At3g51250 Senescence/dehydration-associated protein At3g51250, Arabidopsis thaliana

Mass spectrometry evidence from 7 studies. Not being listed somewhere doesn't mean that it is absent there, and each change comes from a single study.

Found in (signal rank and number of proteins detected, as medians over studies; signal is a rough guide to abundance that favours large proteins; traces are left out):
• shoot: #2700 of 6100 (2 studies, 2500 to 2900)
• root: #3300 of 7600 (3 studies, 1700 to 3300)
• seedling: #3100 of 6100 (2 studies, 2300 to 3900)
• whole plant: #4700 of 10000 (1 study)

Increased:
• Arabidopsis thaliana cell suspension cultures; light-grown vs dark-grown: 1.7x (n=4)
• Arabidopsis thaliana Col-0 plants; nitrogen starvation vs control with nitrogen: 1.6x (n=4)
• Arabidopsis thaliana plants; nitrogen starvation vs control with nitrogen, in atg5 knockout: 2.1x (n=4)
• Arabidopsis thaliana plants; nitrogen starvation vs control with nitrogen, in atg7 knockout: 2.1x (n=4)
• Arabidopsis thaliana plants; nitrogen starvation vs control with nitrogen, in atg8 nine-gene mutant: 2.5x (n=4)